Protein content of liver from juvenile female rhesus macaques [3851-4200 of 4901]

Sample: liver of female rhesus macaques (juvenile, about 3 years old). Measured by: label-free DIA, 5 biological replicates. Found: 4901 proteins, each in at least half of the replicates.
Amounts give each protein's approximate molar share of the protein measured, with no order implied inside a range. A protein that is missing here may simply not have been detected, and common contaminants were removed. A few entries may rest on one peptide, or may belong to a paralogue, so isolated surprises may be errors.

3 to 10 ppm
A0A1D5Q0S3, Uncharacterized protein
A0A1D5Q105
A0A1D5Q1W7
A0A1D5Q2H8
A0A1D5Q3F5
A0A1D5Q3G2
A0A1D5Q7L4
A0A1D5Q8W5
A0A1D5Q938
A0A1D5QA91
A0A1D5QAV9
A0A1D5QBC4, RNA-binding protein 3
A0A1D5QBS2
A0A1D5QCH9
A0A1D5QCP1
A0A1D5QDQ6
A0A1D5QIK6
A0A1D5QJJ3
A0A1D5QJJ6
A0A1D5QMK7
A0A1D5QMM3
A0A1D5QN59
A0A1D5QNH0
A0A1D5QPS3
A0A1D5QTM7
A0A1D5QUF7
A0A1D5QV93
A0A1D5QWI3
A0A1D5QWJ8
A0A1D5QXR2
A0A1D5R3Z0
A0A1D5R916
A0A1D5RCC2
A0A1D5RCQ1
A0A1D5RCY5
A0A1D5RE69, NADH dehydrogenase [ubiquinone] 1 beta subcomplex subunit 8, mitochondrial
A0A1D5RF19
A0A1D5RGM3
A0A1D5RGR6
A0A1D5RIA2
A0A1D5RIU6
A0A1D5RJM0
A0A1D5RKQ4
A9UKW2, Broad substrate specificity ATP-binding cassette transporter ABCG2
AAK1, non-specific serine/threonine protein kinase
ABCC3, ATP binding cassette subfamily C member 3
ABCF3, ATP-binding cassette sub-family F member 3
ABHD6, Monoacylglycerol lipase ABHD6
ABI3, ABI gene family member 3
ACBD6, Acyl-CoA-binding domain-containing protein 6
ADCY5, Adenylate cyclase type 5
AGPAT5, 1-acyl-sn-glycerol-3-phosphate acyltransferase epsilon
AKT1S1, AKT1 substrate 1
ALDH3B1, Aldehyde dehydrogenase
ALG13, UDP-N-acetylglucosamine transferase subunit ALG13
ANXA9, Annexin
AP3M2, AP-3 complex subunit mu-2
APOA5, Apolipoprotein A-V
ARFIP1, ADP ribosylation factor interacting protein 1
ARHGEF1, Rho guanine nucleotide exchange factor 1
ARMC8, Armadillo repeat-containing protein 8
ATP2B2, Calcium-transporting ATPase
ATRN, Attractin
BAD, BCL2 associated agonist of cell death
BLOC1S2, Biosis of lysosomal organelles complex 1 subunit 2
BMI1, Polycomb complex protein BMI-1
CARMIL1, Capping protein regulator and myosin 1 linker 1
CD38, ADP-ribosyl cyclase/cyclic ADP-ribose hydrolase 1
CD5L, CD5 molecule like
CDC42BPB, Serine/threonine-protein kinase MRCK beta
CDK9, Cyclin-dependent kinase 9
CFD, Complement factor D
CNOT9, CCR4-NOT transcription complex subunit 9
COMMD1, COMM domain-containing protein 1
COMMD7, COMM domain containing 7
COMMD9, COMM domain containing 9
COX17, Cytochrome c oxidase copper chaperone
CPN1, Carboxypeptidase N catalytic chain
CPN2, Carboxypeptidase N subunit 2
CWF19L1, CWF19-like protein 1
CYGB, Cytoglobin
DAP, Death-associated protein 1
DCTD, Deoxycytidylate deaminase
DDX18, ATP-dependent RNA helicase
DDX39A, RNA helicase
DDX50, ATP-dependent RNA helicase DDX50
DIS3, Exosome complex exonuclease RRP44
DIS3L2, DIS3-like exonuclease 2
DNAJC13, DnaJ heat shock protein family (Hsp40) member C13
DPP9, dipeptidyl-peptidase IV
DST, Dystonin
DTD1, D-aminoacyl-tRNA deacylase
DYNLT3, Dynein light chain Tctex-type 3
EEF1AKMT1, EEF1A lysine methyltransferase 1
EFEMP1, EGF-containing fibulin-like extracellular matrix protein 1
EFR3A, Protein EFR3 homolog A
EGK_00715, 5-cytosine rRNA methyltransferase NSUN4
EGK_00946, GB1/RHD3-type G domain-containing protein
EGK_01461, Spectrin alpha chain, erythrocytic 1
EGK_02423, Lipopolysaccharide-binding protein
EGK_03515, Tyrosine--tRNA ligase
EGK_03638, LIM zinc-binding domain-containing protein
EGK_04242, Serine/threonine-protein kinase TAO3
EGK_04303, CAP-Gly domain-containing protein
EGK_05213, Latent-transforming growth factor beta-binding protein 1
EGK_05325, Proteasome activator complex subunit 4
EGK_05436, Exocyst complex component
EGK_05987, U4/U6.U5 tri-snRNP-associated 110 kDa protein
EGK_06289, Phosphatidylglycerophosphatase and protein-tyrosine phosphatase 1
EGK_07223, Retinoic acid receptor RXR
EGK_08023, Sedoheptulokinase
EGK_09501, Nucleoporin SEH1
EGK_09943, Perilipin-5
EGK_10180, Deoxyribonuclease-2-alpha
EGK_10277, Calcium homeostasis endoplasmic reticulum protein
EGK_10696, IRG-type G domain-containing protein
EGK_10731, Basal cell adhesion molecule
EGK_10803, Rho GTPase-activating protein 35
EGK_12173, Dynein light intermediate chain
EGK_12465, Periplakin
EGK_12676, Sulfotransferase
EGK_12807, Metallothionein
EGK_12814, Copine-2
EGK_13095, Carbonic anhydrase
EGK_14810, Ankyrin repeat and SAM domain-containing protein 1A
EGK_15841, UDP-glucuronosyltransferase
EGK_17013, Rho guanine nucleotide exchange factor 37
EGK_19744, J domain-containing protein
EGK_19885, pantothenate kinase
EGK_19932, SH2 domain-containing protein
EGK_20087, Protein FAM160B1
EIF2AK2, Interferon-induced, double-stranded RNA-activated protein kinase
ELMO1, Engulfment and cell motility 1
EMC9, ER membrane protein complex subunit 9
ENG, Endoglin
EPB41L3, Erythrocyte membrane protein band 4.1 like 3
EXOSC5, Exosome complex component RRP46
EXOSC8, Exosome complex component RRP43
F6QW21
F6R5H2
F6RIU8
F6TNZ1
F6WHG3
F6YNU9
F6YVR2, Myosin XVB
F7AA05
F7AKV2
F7AS16
F7B2W8
F7B9P7
F7BA16
F7BID8
F7BPV5
F7BSY0
F7BU12
F7BZ90
F7CZ30
F7D7T3
F7EXV9
F7F4P7
F7FQQ0
F7FVD5
F7GV90
F7GWL9
F7GZF7
F7HAL7
F7HEY9
F7HG72
F7HH24
F7HI13
F7HMU2
F7HP86, Zinc finger and BTB domain-containing protein 20
FAM98C, Family with sequence similarity 98 member C
FBXL8, F-box/LRR-repeat protein 8
FGD4, FYVE, RhoGEF and PH domain containing 4
FKBP15, peptidylprolyl isomerase
FOXRED1, FAD-dependent oxidoreductase domain-containing protein 1
FTO, Alpha-ketoglutarate-dependent dioxygenase FTO
GATAD2B, GATA zinc finger domain containing 2B
GATC, Glutamyl-tRNA(Gln) amidotransferase subunit C, mitochondrial
GBA1, Glucosylceramidase
GIGYF2, GRB10 interacting GYF protein 2
GPC6, Glypican 6
GPR89A, G protein-coupled receptor 89A
GRAMD4, GRAM domain containing 4
GRIPAP1, GRIP1 associated protein 1
GTF2A1, Ral transcription factor IIA subunit 1
HARS2, histidine--tRNA ligase
HAT1, Histone acetyltransferase type B catalytic subunit
HBG, Hemoglobin subunit gamma
HECTD1, E3 ubiquitin-protein ligase
HINT3, Adenosine 5'-monophosphoramidase HINT3
HOOK3, Protein Hook homolog 3
HSPA14, Heat shock 70 kDa protein 14
HTATSF1, 17S U2 SnRNP complex component HTATSF1
IDUA, Alpha-L-iduronidase
IK, IK cytokine
IMPA1, Inositol-1-monophosphatase
INSR, Tyrosine-protein kinase receptor
ITLN1, Intelectin 1
KIAA1217, Sickle tail protein homolog isoform 1
KIFBP, Nucleolar RNA helicase 2
KPNA3, Importin subunit alpha
LARP4, La ribonucleoprotein 4
LOC100427967, Galectin
LOC706480, Nucleosome assembly protein 1-like 1
LOC719351, Pre-mRNA-processing factor 6
LSP1, Lymphocyte specific protein 1
MAP1S, Microtubule-associated protein 1S
MARS2, Methionine--tRNA ligase, mitochondrial
METAP1D, Methionine aminopeptidase
MFF, Mitochondrial fission factor
MLXIPL, MLX interacting protein like
MME, Neprilysin
MOCS1, Molybdenum cofactor biosynthesis protein 1
MRPL57, Mitochondrial ribosomal protein L57
MRPS11, Small ribosomal subunit protein uS11m
MRPS21, 28S ribosomal protein S21, mitochondrial
MTIF3, Translation initiation factor IF-3, mitochondrial
MTM1, Myotubularin
MTR, Methionine synthase
MTSS1L, MTSS1-like protein
MTUS1, Microtubule associated scaffold protein 1
MYBBP1A, MYB binding protein 1a
MYD88, Myeloid differentiation primary response protein MyD88
NAA30, N-alpha-acetyltransferase 30
NACC1, Nucleus accumbens associated 1
NADSYN1, Glutamine-dependent NAD(+) synthetase
NDUFAF7, Protein arginine methyltransferase NDUFAF7
NEK7, NEK6-subfamily protein kinase
NHLRC3, NHL repeat-containing protein 3
NOP10, H/ACA ribonucleoprotein complex subunit 3
NOP2, Nucleolar protein 1
NRP1, Neuropilin
NUBP2, NUBP iron-sulfur cluster assembly factor 2, cytosolic
NUDT2, Bis(5'-nucleosyl)-tetraphosphatase [asymmetrical]
NUFIP2, Nuclear FMR1 interacting protein 2
NUP153, Nuclear pore complex protein Nup153
NUP210, Nuclear pore membrane glycoprotein 210
OAS2, 2'-5' oligoadenylate synthase
OGFR, Opioid growth factor receptor
OGT, UDP-N-acetylglucosamine--peptide N-acetylglucosaminyltransferase 110 kDa subunit
ORMDL1, ORM1-like protein
ORMDL3, ORMDL sphingolipid biosynthesis regulator 3
PAAF1, Proteasomal ATPase associated factor 1
PDK2, Protein-serine/threonine kinase
PDS5A, PDS5 cohesin associated factor A
PEX16, Peroxisomal membrane protein PEX16
PIGR, Polymeric immunoglobulin receptor
PIK3R1, Phosphatidylinositol 3-kinase regulatory subunit alpha
PIR, Pirin
PISD, Phosphatidylserine decarboxylase proenzyme, mitochondrial
PLA2G12B, Group XIIB secretory phospholipase A2-like protein
PLCD1, Phosphoinositide phospholipase C
PLEKHG3, Pleckstrin homology and RhoGEF domain containing G3
PLPP1, Phospholipid phosphatase 1
PNP, Purine nucleoside phosphorylase
PNPLA6, lysophospholipase
PNPLA7, lysophospholipase
POLDIP3, Polymerase delta-interacting protein 3
POLR2K, DNA-directed RNA polymerases I, II, and III subunit RPABC4
PPME1, Protein phosphatase methylesterase 1
PPP1R8, Nuclear inhibitor of protein phosphatase 1
PPP4C, Serine/threonine-protein phosphatase
PPWD1, Peptidylprolyl isomerase domain and WD repeat-containing protein 1
PRKAB1, 5'-AMP-activated protein kinase subunit beta-1
PRMT7, Protein arginine N-methyltransferase
PRPF40A, Pre-mRNA-processing factor 40 homolog A
PSMD10, 26S proteasome non-ATPase regulatory subunit 10
PSMG3, Proteasome assembly chaperone 3
PSTPIP2, Proline-serine-threonine phosphatase interacting protein 2
PTPN12, Tyrosine-protein phosphatase non-receptor type 12
PTPRC, Receptor-type tyrosine-protein phosphatase C
PUM1, Pumilio homolog 1
QRSL1, Glutamyl-tRNA(Gln) amidotransferase subunit A, mitochondrial
QTRT1, Queuine tRNA-ribosyltransferase catalytic subunit 1
RAB20, Ras-related protein Rab-20
RAB24, Ras-related protein Rab-24
RAB3GAP1, Rab3 GTPase-activating protein catalytic subunit
RABEP1, Rab GTPase-binding effector protein 1
RABEP2, Rab GTPase-binding effector protein 2
RABL6, RAB, member RAS onco family like 6
RAE1, Rae1 protein homolog
RANBP6, Ran-binding protein 6
RBM17, Splicing factor 45
RDH5, Retinol dehydrogenase 5
RECQL, ATP-dependent DNA helicase
REEP3, Receptor expression-enhancing protein
REPS2, RALBP1 associated Eps domain containing 2
RING1, E3 ubiquitin-protein ligase RING1
RNASE4, Ribonuclease 4
RNF14, E3 ubiquitin-protein ligase RNF14
ROCK2, Rho-associated protein kinase
RRP9, U3 small nucleolar RNA-interacting protein 2
RTF1, RNA polymerase-associated protein RTF1 homolog
RTL10, G protein subunit beta 1 like
SAE1, SUMO-activating enzyme subunit 1
SAYSD1, SAYSVFN motif domain containing 1
SCFD2, Sec1 family domain containing 2
SCRN3, Secernin 3
SERPINA5, Serpin family A member 5
SERPINF1, Serpin family F member 1
SIGLEC1, Sialoadhesin
SIGLEC11, Sialic acid binding Ig like lectin 11
SLAIN2, SLAIN motif family member 2
SLC23A2, Solute carrier family 23 member 2
SLC25A21, Mitochondrial 2-oxodicarboxylate carrier
SLC4A1AP, Solute carrier family 4 member 1 adaptor protein
SLMAP, Sarcolemmal membrane-associated protein
SMARCC2, SWI/SNF related, matrix associated, actin dependent regulator of chromatin subfamily c member 2
SMPD1, Sphingomyelin phosphodiesterase
SNX4, Sorting nexin-4
STAG1, Cohesin subunit SA
STK10, non-specific serine/threonine protein kinase
STRN3, Striatin-3
STX18, Syntaxin-18
SUPT4H1, Transcription elongation factor SPT4
SUPT6H, Transcription elongation factor SPT6
TAOK1, non-specific serine/threonine protein kinase
TBC1D17, TBC1 domain family member 17
TCAF1, TRPM8 channel associated factor 1
TGFBRAP1, Transforming growth factor beta receptor associated protein 1
TMEM106B, Transmembrane protein 106B
TMEM55B, Phosphatidylinositol-4,5-bisphosphate 4-phosphatase
TMPRSS6, Transmembrane protease serine 6
TMTC3, Protein O-mannosyl-transferase TMTC3
TRABD, TraB domain containing
TRAF2, TNF receptor-associated factor
TRIM22, Tripartite motif-containing protein 5
TRIP11, Thyroid hormone receptor interactor 11
TSPAN13, Tetraspanin-13
TTC7A, Tetratricopeptide repeat domain 7A
TUT7, Terminal uridylyl transferase 7
TWF2, Twinfilin actin binding protein 2
UBAC1, UBA domain containing 1
UBXN6, UBX domain-containing protein 6
URI1, Protein NNX3
USP40, Ubiquitin carboxyl-terminal hydrolase 40
VARS2, Valine--tRNA ligase, mitochondrial
VCPIP1, Deubiquitinating protein VCPIP1
VIPAS39, Spermatogenesis-defective protein 39 homolog
VSIG4, V-set and immunoglobulin domain containing 4
WASF3, Wiskott-Aldrich syndrome protein family member
WASH1, WAS protein family homolog 1
WDR33, pre-mRNA 3' end processing protein WDR33
WDR5, WD repeat domain 5
XPOT, Exportin-T
YKT6, Synaptobrevin homolog YKT6
YOD1, Ubiquitin thioesterase OTU
ZZEF1, Zinc finger ZZ-type and EF-hand domain containing 1